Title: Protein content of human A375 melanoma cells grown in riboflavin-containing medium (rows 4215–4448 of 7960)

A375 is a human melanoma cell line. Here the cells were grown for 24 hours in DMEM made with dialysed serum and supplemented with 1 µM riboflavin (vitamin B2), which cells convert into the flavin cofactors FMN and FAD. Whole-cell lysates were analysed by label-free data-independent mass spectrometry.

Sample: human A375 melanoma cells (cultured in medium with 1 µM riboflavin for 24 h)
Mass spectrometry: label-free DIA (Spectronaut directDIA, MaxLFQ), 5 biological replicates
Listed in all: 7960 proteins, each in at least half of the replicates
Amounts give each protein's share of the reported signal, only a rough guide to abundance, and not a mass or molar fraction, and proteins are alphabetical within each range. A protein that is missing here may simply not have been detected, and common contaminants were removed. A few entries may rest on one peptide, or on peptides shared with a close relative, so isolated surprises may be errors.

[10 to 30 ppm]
AAGAB, Alpha- and gamma-adaptin-binding protein p34 [Q6PD74]
ACSM2A/ACSM2B, Acyl-coenzyme A synthetase ACSM2A, mitochondrial [Q08AH3]
ACTL6B, Actin-like protein 6B [O94805]
ACTR6, Actin-related protein 6 [Q9GZN1]
ACTR8, Actin-related protein 8 [Q9H981]
ADGRG1, Adhesion G-protein coupled receptor G1 [Q9Y653]
AGMO, Alkylglycerol monooxygenase [Q6ZNB7]
AGPAT5, 1-acyl-sn-glycerol-3-phosphate acyltransferase epsilon [Q9NUQ2]
AKAP10, A-kinase anchor protein 10, mitochondrial [O43572]
AKAP8L, A-kinase anchor protein 8-like [Q9ULX6]
ALDH5A1, Succinate-semialdehyde dehydrogenase, mitochondrial [P51649]
AMDHD2, N-acetylglucosamine-6-phosphate deacetylase [Q9Y303]
ANAPC2, Anaphase-promoting complex subunit 2 [Q9UJX6]
ANKRD40, Ankyrin repeat domain-containing protein 40 [Q6AI12]
AP4S1, AP-4 complex subunit sigma-1 [Q9Y587]
ARB2A, Cotranscriptional regulator ARB2A [Q8WUF8]
ARHGEF11, Rho guanine nucleotide exchange factor 11 [O15085]
ASDURF, ASNSD1 upstream open reading frame protein [L0R819]
ATF1, Cyclic AMP-dependent transcription factor ATF-1 [P18846]
AVEN, Cell death regulator Aven [Q9NQS1]
AXL, Tyrosine-protein kinase receptor UFO [P30530]
B4GALT1, Beta-1,4-galactosyltransferase 1 [P15291]
B4GALT6, Beta-1,4-galactosyltransferase 6 [Q9UBX8]
BABAM1, BRISC and BRCA1-A complex member 1 [Q9NWV8]
BACC1, BPTF-associated chromatin complex component 1 [Q8IXM2]
BAIAP2L1, BAR/IMD domain-containing adapter protein 2-like 1 [Q9UHR4]
BBX, HMG box transcription factor BBX [Q8WY36]
BCL2L13, Bcl-2-like protein 13 [Q9BXK5]
BCL9L, B-cell CLL/lymphoma 9-like protein [Q86UU0]
BNIP2, BCL2/adenovirus E1B 19 kDa protein-interacting protein 2 [Q12982]
C2CD2L, Phospholipid transfer protein C2CD2L [O14523]
C5orf22, UPF0489 protein C5orf22 [Q49AR2]
C8orf82, UPF0598 protein C8orf82 [Q6P1X6]
CACTIN, Splicing factor Cactin [Q8WUQ7]
CADM4, Cell adhesion molecule 4 [Q8NFZ8]
CANT1, Soluble calcium-activated nucleotidase 1 [Q8WVQ1]
CAP2, Adenylyl cyclase-associated protein 2 [P40123]
CD59, CD59 glycoprotein [P13987]
CD81, CD81 antigen [P60033]
CENPC, Centromere protein C [Q03188]
CEP85, Centrosomal protein of 85 kDa [Q6P2H3]
CLCC1, Chloride channel CLIC-like protein 1 [Q96S66]
CLEC16A, Protein CLEC16A [Q2KHT3]
CMTM6, CKLF-like MARVEL transmembrane domain-containing protein 6 [Q9NX76]
COG1, Conserved oligomeric Golgi complex subunit 1 [Q8WTW3]
CTHRC1, Collagen triple helix repeat-containing protein 1 [Q96CG8]
CUX1, Homeobox protein cut-like 1 [P39880]
CYSTM1, Cysteine-rich and transmembrane domain-containing protein 1 [Q9H1C7]
DCAKD, Dephospho-CoA kinase domain-containing protein [Q8WVC6]
DDN, Dendrin [O94850]
DECR2, Peroxisomal 2,4-dienoyl-CoA reductase [(3E)-enoyl-CoA-producing] [Q9NUI1]
DEGS1, Sphingolipid delta(4)-desaturase DES1 [O15121]
DHX40, Probable ATP-dependent RNA helicase DHX40 [Q8IX18]
DNAJB4, DnaJ homolog subfamily B member 4 [Q9UDY4]
DNASE2, Deoxyribonuclease-2-alpha [O00115]
EEF1A2, Elongation factor 1-alpha 2 [Q05639]
EHMT1, Histone-lysine N-methyltransferase EHMT1 [Q9H9B1]
ELF1, ETS-related transcription factor Elf-1 [P32519]
ELMO2, Engulfment and cell motility protein 2 [Q96JJ3]
ENDOD1, Endonuclease domain-containing 1 protein [O94919]
ENG, Endoglin [P17813]
EPM2AIP1, EPM2A-interacting protein 1 [Q7L775]
ERBB3, Receptor tyrosine-protein kinase erbB-3 [P21860]
ERG28, Ergosterol biosynthetic protein 28 homolog [Q9UKR5]
EXT2, Exostosin-2 [Q93063]
FADD, FAS-associated death domain protein [Q13158]
FAHD1, Oxaloacetate tautomerase FAHD1, mitochondrial [Q6P587]
FAM120C, Constitutive coactivator of PPAR-gamma-like protein 2 [Q9NX05]
FARP1, FERM, ARHGEF and pleckstrin domain-containing protein 1 [Q9Y4F1]
FDFT1, Squalene synthase [P37268]
FKBP15, FK506-binding protein 15 [Q5T1M5]
FNTA, Protein farnesyltransferase/geranylgeranyltransferase type-1 subunit alpha [P49354]
FRA10AC1, Protein FRA10AC1 [Q70Z53]
GALNT1, Polypeptide N-acetylgalactosaminyltransferase 1 [Q10472]
GALNT7, N-acetylgalactosaminyltransferase 7 [Q86SF2]
GNAO1, Guanine nucleotide-binding protein G(o) subunit alpha [P09471]
GNG2, Guanine nucleotide-binding protein G(I)/G(S)/G(O) subunit gamma-2 [P59768]
GPD1L, Glycerol-3-phosphate dehydrogenase 1-like protein [Q8N335]
GPR107, Protein GPR107 [Q5VW38]
GTF2E2, Transcription initiation factor IIE subunit beta [P29084]
GTF2H3, General transcription factor IIH subunit 3 [Q13889]
H3C15, Histone H3.2 [Q71DI3]
H6PD, GDH/6PGL endoplasmic bifunctional protein [O95479]
HEBP1, Heme-binding protein 1 [Q9NRV9]
HERC1, Probable E3 ubiquitin-protein ligase HERC1 [Q15751]
HJURP, Holliday junction recognition protein [Q8NCD3]
HLA-H, Putative HLA class I histocompatibility antigen, alpha chain H [P01893]
HMMR, Hyaluronan mediated motility receptor [O75330]
HS1BP3, HCLS1-binding protein 3 [Q53T59]
IFT74, Intraflagellar transport protein 74 homolog [Q96LB3]
INO80C, INO80 complex subunit C [Q6PI98]
INPP4B, Inositol polyphosphate 4-phosphatase type II [O15327]
INTS6, Integrator complex subunit 6 [Q9UL03]
KLHDC4, Kelch domain-containing protein 4 [Q8TBB5]
KMT2A, Histone-lysine N-methyltransferase 2A [Q03164]
KRTCAP2, Dolichyl-diphosphooligosaccharide--protein glycosyltransferase subunit KCP2 [Q8N6L1]
LAMTOR2, Ragulator complex protein LAMTOR2 [Q9Y2Q5]
LETMD1, LETM1 domain-containing protein 1 [Q6P1Q0]
LPCAT3, Lysophospholipid acyltransferase 5 [Q6P1A2]
LPCAT4, Lysophospholipid acyltransferase LPCAT4 [Q643R3]
LRSAM1, E3 ubiquitin-protein ligase LRSAM1 [Q6UWE0]
MED27, Mediator of RNA polymerase II transcription subunit 27 [Q6P2C8]
MEN1, Menin [O00255]
METTL15, 12S rRNA N(4)-cytidine methyltransferase METTL15 [A6NJ78]
MICOS10, MICOS complex subunit MIC10 [Q5TGZ0]
MIS18BP1, Mis18-binding protein 1 [Q6P0N0]
MRPL10, Large ribosomal subunit protein uL10m [Q7Z7H8]
MRPL28, Large ribosomal subunit protein bL28m [Q13084]
MT-ND3, NADH-ubiquinone oxidoreductase chain 3 [P03897]
MTG2, Mitochondrial ribosome-associated GTPase 2 [Q9H4K7]
MTMR1, Phosphatidylinositol-3-phosphate phosphatase MTMR1 [Q13613]
NAGA, Alpha-N-acetylgalactosaminidase [P17050]
NAPRT, Nicotinate phosphoribosyltransferase [Q6XQN6]
NBAS, NBAS subunit of NRZ tethering complex [A2RRP1]
NCAPH2, Condensin-2 complex subunit H2 [Q6IBW4]
NCOR1, Nuclear receptor corepressor 1 [O75376]
NDUFA1, NADH dehydrogenase [ubiquinone] 1 alpha subcomplex subunit 1 [O15239]
NDUFAB1, Acyl carrier protein, mitochondrial [O14561]
NEPRO, Nucleolus and neural progenitor protein [Q6NW34]
NFATC2, Nuclear factor of activated T-cells, cytoplasmic 2 [Q13469]
NFKBIB, NF-kappa-B inhibitor beta [Q15653]
NOTCH2, Neurogenic locus notch homolog protein 2 [Q04721]
NR2C2, Nuclear receptor subfamily 2 group C member 2 [P49116]
NUDT9, ADP-ribose pyrophosphatase, mitochondrial [Q9BW91]
NUP210, Nuclear pore membrane glycoprotein 210 [Q8TEM1]
NUP62, Nuclear pore glycoprotein p62 [P37198]
OAF, Out at first protein homolog [Q86UD1]
ORC5, Origin recognition complex subunit 5 [O43913]
OSGEPL1, tRNA N6-adenosine threonylcarbamoyltransferase, mitochondrial [Q9H4B0]
PACS1, Phosphofurin acidic cluster sorting protein 1 [Q6VY07]
PAK1, Serine/threonine-protein kinase PAK 1 [Q13153]
PANK2, Pantothenate kinase 2, mitochondrial [Q9BZ23]
PCF11, Pre-mRNA cleavage complex 2 protein Pcf11 [O94913]
PCYT1A, Choline-phosphate cytidylyltransferase A [P49585]
PCYT2, Ethanolamine-phosphate cytidylyltransferase [Q99447]
PEX11B, Peroxisomal membrane protein 11B [O96011]
PGS1, CDP-diacylglycerol--glycerol-3-phosphate 3-phosphatidyltransferase, mitochondrial [Q32NB8]
PHF8, Histone lysine demethylase PHF8 [Q9UPP1]
PHRF1, PHD and RING finger domain-containing protein 1 [Q9P1Y6]
PIGS, GPI-anchor transamidase component PIGS [Q96S52]
PITPNC1, Cytoplasmic phosphatidylinositol transfer protein 1 [Q9UKF7]
PLXNB2, Plexin-B2 [O15031]
PODXL, Podocalyxin [O00592]
POLR2D, DNA-directed RNA polymerase II subunit RPB4 [O15514]
POMGNT2, Protein O-linked-mannose beta-1,4-N-acetylglucosaminyltransferase 2 [Q8NAT1]
PON2, Serum paraoxonase/arylesterase 2 [Q15165]
PPM1B, Protein phosphatase 1B [O75688]
PPP2R2D, Serine/threonine-protein phosphatase 2A 55 kDa regulatory subunit B delta isoform [Q66LE6]
PRCP, Lysosomal Pro-X carboxypeptidase [P42785]
PRKCA, Protein kinase C alpha type [P17252]
PRKCI, Protein kinase C iota type [P41743]
PTCD1, Pentatricopeptide repeat-containing protein 1, mitochondrial [O75127]
PTGR3, Prostaglandin reductase 3 [Q8N4Q0]
PTPN14, Tyrosine-protein phosphatase non-receptor type 14 [Q15678]
PUS7L, Pseudouridylate synthase PUS7L [Q9H0K6]
PYROXD1, Pyridine nucleotide-disulfide oxidoreductase domain-containing protein 1 [Q8WU10]
RAB27B, Ras-related protein Rab-27B [O00194]
RAB35, Ras-related protein Rab-35 [Q15286]
RAD1, Cell cycle checkpoint protein RAD1 [O60671]
RALGAPB, Ral GTPase-activating protein subunit beta [Q86X10]
RBBP6, E3 ubiquitin-protein ligase RBBP6 [Q7Z6E9]
RBM15B, Putative RNA-binding protein 15B [Q8NDT2]
RCE1, CAAX prenyl protease 2 [Q9Y256]
RCOR1, REST corepressor 1 [Q9UKL0]
RFX5, DNA-binding protein RFX5 [P48382]
RNF126, E3 ubiquitin-protein ligase RNF126 [Q9BV68]
RPL26L1, Ribosomal protein uL24-like [Q9UNX3]
SDSL, Serine dehydratase-like [Q96GA7]
SENP1, Sentrin-specific protease 1 [Q9P0U3]
SETD1A, Histone-lysine N-methyltransferase SETD1A [O15047]
SETDB1, Histone-lysine N-methyltransferase SETDB1 [Q15047]
SGPL1, Sphingosine-1-phosphate lyase 1 [O95470]
SH2D4A, SH2 domain-containing protein 4A [Q9H788]
SHB, SH2 domain-containing adapter protein B [Q15464]
SLC12A4, Solute carrier family 12 member 4 [Q9UP95]
SLC37A2, Glucose-6-phosphate exchanger SLC37A2 [Q8TED4]
SLC39A7, Zinc transporter SLC39A7 [Q92504]
SLC7A6, Y+L amino acid transporter 2 [Q92536]
SMG5, Nonsense-mediated mRNA decay factor SMG5 [Q9UPR3]
SMYD3, Histone-lysine N-methyltransferase SMYD3 [Q9H7B4]
SNAP29, Synaptosomal-associated protein 29 [O95721]
SNX30, Sorting nexin-30 [Q5VWJ9]
SPAG5, Sperm-associated antigen 5 [Q96R06]
SREK1, Splicing regulatory glutamine/lysine-rich protein 1 [Q8WXA9]
SSH1, Protein phosphatase Slingshot homolog 1 [Q8WYL5]
STK11IP, Serine/threonine-protein kinase 11-interacting protein [Q8N1F8]
STK38, Serine/threonine-protein kinase 38 [Q15208]
STK38L, Serine/threonine-protein kinase 38-like [Q9Y2H1]
STK4, Serine/threonine-protein kinase 4 [Q13043]
STRN3, Striatin-3 [Q13033]
STX18, Syntaxin-18 [Q9P2W9]
SUPV3L1, ATP-dependent RNA helicase SUPV3L1, mitochondrial [Q8IYB8]
SYNJ2, Synaptojanin-2 [O15056]
TAF2, Transcription initiation factor TFIID subunit 2 [Q6P1X5]
TAF4, Transcription initiation factor TFIID subunit 4 [O00268]
TAOK3, Serine/threonine-protein kinase TAO3 [Q9H2K8]
TAP2, Antigen peptide transporter 2 [Q03519]
TARBP1, tRNA (guanosine(18)-2'-O)-methyltransferase TARBP1 [Q13395]
TBCEL, Tubulin-specific chaperone cofactor E-like protein [Q5QJ74]
TMEM181, Transmembrane protein 181 [Q9P2C4]
TMEM222, Transmembrane protein 222 [Q9H0R3]
TMEM30A, Cell cycle control protein 50A [Q9NV96]
TMUB1, Transmembrane and ubiquitin-like domain-containing protein 1 [Q9BVT8]
TNIP1, TNFAIP3-interacting protein 1 [Q15025]
TOP3A, DNA topoisomerase 3-alpha [Q13472]
TOR1B, Torsin-1B [O14657]
TP53BP2, Apoptosis-stimulating of p53 protein 2 [Q13625]
TPD52, Tumor protein D52 [P55327]
TPRG1L, Tumor protein p63-regulated gene 1-like protein [Q5T0D9]
TRABD, TraB domain-containing protein [Q9H4I3]
TRHDE, Thyrotropin-releasing hormone-degrading ectoenzyme [Q9UKU6]
TRIM24, Transcription intermediary factor 1-alpha [O15164]
TRIM26, Tripartite motif-containing protein 26 [Q12899]
TRIM27, Zinc finger protein RFP [P14373]
TRIP11, Thyroid receptor-interacting protein 11 [Q15643]
TRMT5, tRNA (guanine(37)-N(1))-methyltransferase [Q32P41]
TRPV4, Transient receptor potential cation channel subfamily V member 4 [Q9HBA0]
TTC1, Tetratricopeptide repeat protein 1 [Q99614]
UGGT2, UDP-glucose:glycoprotein glucosyltransferase 2 [Q9NYU1]
UVRAG, UV radiation resistance-associated gene protein [Q9P2Y5]
WARS2, Tryptophan--tRNA ligase, mitochondrial [Q9UGM6]
WDR44, WD repeat-containing protein 44 [Q5JSH3]
WRAP73, WD repeat-containing protein WRAP73 [Q9P2S5]
XIAP, E3 ubiquitin-protein ligase XIAP [P98170]
XPNPEP3, Xaa-Pro aminopeptidase 3 [Q9NQH7]
ZFAND1, AN1-type zinc finger protein 1 [Q8TCF1]
ZFP36L2, mRNA decay activator protein ZFP36L2 [P47974]
ZNF24, Zinc finger protein 24 [P17028]
ZNF292, Zinc finger protein 292 [O60281]
ZNF787, Zinc finger protein 787 [Q6DD87]
ZNFX1, NFX1-type zinc finger-containing protein 1 [Q9P2E3]
ZNHIT6, Box C/D snoRNA protein 1 [Q9NWK9]
ZNRD2, Protein ZNRD2 [O60232]
ZPR1, Zinc finger protein ZPR1 [O75312]